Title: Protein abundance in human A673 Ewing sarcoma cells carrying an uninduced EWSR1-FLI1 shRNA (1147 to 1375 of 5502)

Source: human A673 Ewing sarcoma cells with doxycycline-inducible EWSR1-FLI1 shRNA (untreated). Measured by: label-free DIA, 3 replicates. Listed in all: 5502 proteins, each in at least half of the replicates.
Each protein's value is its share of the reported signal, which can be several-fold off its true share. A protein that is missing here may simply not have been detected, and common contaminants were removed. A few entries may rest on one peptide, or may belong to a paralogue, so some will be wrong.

1147. HNRNPH3	0.013%
1148. PSMB7	0.013%
1149. TXNDC5	0.013%
1150. TOP2A	0.013%
1151. AP3B1	0.013%
1152. NQO1	0.013%
1153. SEC23IP	0.013%
1154. HCLS1	0.013%
1155. PACSIN2	0.013%
1156. SETD2	0.013%
1157. POP1	0.013%
1158. PBK	0.013%
1159. TKFC	0.013%
1160. NFASC	0.013%
1161. AGL	0.013%
1162. IKBIP	0.013%
1163. CSNK2A2	0.013%
1164. NUP160	0.013%
1165. SCYL1	0.013%
1166. PDS5A	0.013%
1167. LUC7L2	0.013%
1168. SLC7A5	0.013%
1169. EFNB1	0.013%
1170. WAPL	0.013%
1171. MLEC	0.012%
1172. MCTS1	0.012%
1173. ASAP2	0.012%
1174. UBE2M	0.012%
1175. ENTPD3	0.012%
1176. TATDN1	0.012%
1177. UNC45A	0.012%
1178. RCOR1	0.012%
1179. PNN	0.012%
1180. NCLN	0.012%
1181. ITPRID2	0.012%
1182. MCMBP	0.012%
1183. MZT1	0.012%
1184. NUP98	0.012%
1185. SMS	0.012%
1186. TSR1	0.012%
1187. SLC25A24	0.012%
1188. EDC4	0.012%
1189. H1-10	0.012%
1190. GLUD1	0.012%
1191. SSR4	0.012%
1192. CPNE3	0.012%
1193. ASCC3	0.012%
1194. COPS8	0.012%
1195. TMX1	0.012%
1196. COPS3	0.012%
1197. KIAA1217	0.012%
1198. HK2	0.012%
1199. ADSS2	0.012%
1200. RP2	0.012%
1201. PRX	0.012%
1202. GGH	0.012%
1203. NDUFA9	0.012%
1204. NAPA	0.012%
1205. NUSAP1	0.012%
1206. POLR2A	0.012%
1207. APOE	0.012%
1208. NDUFS3	0.012%
1209. PKP4	0.012%
1210. EXOSC10	0.012%
1211. TPT1	0.012%
1212. PTPA	0.012%
1213. PES1	0.012%
1214. GAA	0.012%
1215. RAB6A	0.012%
1216. CPSF6	0.012%
1217. RAD21	0.012%
1218. PELP1	0.012%
1219. HSPA12B	0.012%
1220. MYG1	0.012%
1221. EIF4E	0.012%
1222. TCF25	0.012%
1223. DLD	0.012%
1224. TP53BP1	0.012%
1225. LARP1	0.012%
1226. PALLD	0.012%
1227. OGT	0.012%
1228. LIG1	0.012%
1229. SART1	0.012%
1230. CBX3	0.012%
1231. PSPC1	0.012%
1232. SQOR	0.011%
1233. NUP153	0.011%
1234. MTHFD1L	0.011%
1235. MOGS	0.011%
1236. KANK2	0.011%
1237. SLC6A9	0.011%
1238. POR	0.011%
1239. CALU	0.011%
1240. ZNF638	0.011%
1241. ZMPSTE24	0.011%
1242. GYS1	0.011%
1243. APAF1	0.011%
1244. ZNF598	0.011%
1245. ATL2	0.011%
1246. RCN2	0.011%
1247. NANS	0.011%
1248. COL12A1	0.011%
1249. GPD2	0.011%
1250. CCDC47	0.011%
1251. NUP107	0.011%
1252. USP11	0.011%
1253. RAC1	0.011%
1254. TMEM43	0.011%
1255. TM9SF3	0.011%
1256. DNAJC9	0.011%
1257. RAB1A	0.011%
1258. COPS4	0.011%
1259. FAM98B	0.011%
1260. VPS4B	0.011%
1261. PPM1B	0.011%
1262. SUGT1	0.011%
1263. NEDD4L	0.011%
1264. PTBP2	0.011%
1265. GIGYF2	0.011%
1266. EPPK1	0.011%
1267. GOLGB1	0.011%
1268. TCERG1	0.011%
1269. NID2	0.011%
1270. SLK	0.011%
1271. SHC1	0.011%
1272. IFIT3	0.011%
1273. RIC8A	0.011%
1274. COPS2	0.011%
1275. NME2	0.011%
1276. COLGALT1	0.011%
1277. SRPRA	0.011%
1278. RTN3	0.011%
1279. POLD1	0.011%
1280. LASP1	0.011%
1281. SCAMP3	0.011%
1282. MYEF2	0.011%
1283. MYOM2	0.011%
1284. SLC26A6	0.011%
1285. MRTO4	0.011%
1286. RAB18	0.011%
1287. HECTD1	0.011%
1288. CHMP5	0.011%
1289. PLXNB2	0.011%
1290. RAB1B	0.011%
1291. LNPK	0.011%
1292. OXSR1	0.011%
1293. PDS5B	0.011%
1294. DST	0.011%
1295. SF3B4	0.011%
1296. PLXND1	0.011%
1297. HNRNPAB	0.011%
1298. CD59	0.011%
1299. PCBP3	0.011%
1300. RPL37A	0.011%
1301. EIF4H	0.011%
1302. TBRG4	0.011%
1303. PPP4C	0.011%
1304. ADD3	0.011%
1305. HSPBP1	0.011%
1306. CSTF3	0.011%
1307. UROD	0.011%
1308. ARPC5	0.011%
1309. USP39	0.011%
1310. NUCKS1	0.011%
1311. SON	0.011%
1312. PCMT1	0.011%
1313. CUL3	0.011%
1314. ACOT9	0.011%
1315. NCAPH	0.011%
1316. DAZAP1	0.011%
1317. PLRG1	0.011%
1318. DNAJC7	0.011%
1319. NSDHL	0.011%
1320. RAD23B	0.011%
1321. MEMO1	0.011%
1322. PPIL1	0.011%
1323. ADD1	0.011%
1324. DAP3	0.011%
1325. AP1M1	0.011%
1326. PRPS1	0.011%
1327. FERMT2	0.01%
1328. PPP1R7	0.01%
1329. GFUS	0.01%
1330. SLC1A4	0.01%
1331. AQR	0.01%
1332. BOD1L1	0.01%
1333. NVL	0.01%
1334. TBR1	0.01%
1335. RO60	0.01%
1336. NAE1	0.01%
1337. AKR1B1	0.01%
1338. SMARCD1	0.01%
1339. PIK3CA	0.01%
1340. SEPTIN11	0.01%
1341. HSPA2	0.01%
1342. PSIP1	0.01%
1343. GATAD2B	0.01%
1344. NAA50	0.01%
1345. PCYOX1	0.01%
1346. PLCG1	0.01%
1347. IDH3B	0.01%
1348. DENND4A	0.01%
1349. TNPO2	0.01%
1350. DOHH	0.01%
1351. CHERP	0.01%
1352. FKBP10	0.01%
1353. WDR43	0.01%
1354. PPP1R8	0.01%
1355. MDC1	0.01%
1356. ITGA3	0.01%
1357. BLVRA	0.01%
1358. TBC1D15	0.01%
1359. SWAP70	0.01%
1360. CD81	0.01%
1361. BCS1L	0.01%
1362. YKT6	0.01%
1363. CPSF7	0.01%
1364. CPSF2	0.01%
1365. FKBP8	0.01%
1366. MAN1A1	0.01%
1367. LRRC40	0.01%
1368. TMEM109	0.01%
1369. ECHDC1	0.01%
1370. MRPS34	0.0099%
1371. SFXN1	0.0099%
1372. EPHX1	0.0099%
1373. CLPX	0.0099%
1374. ARL3	0.0099%
1375. RBM3	0.0099%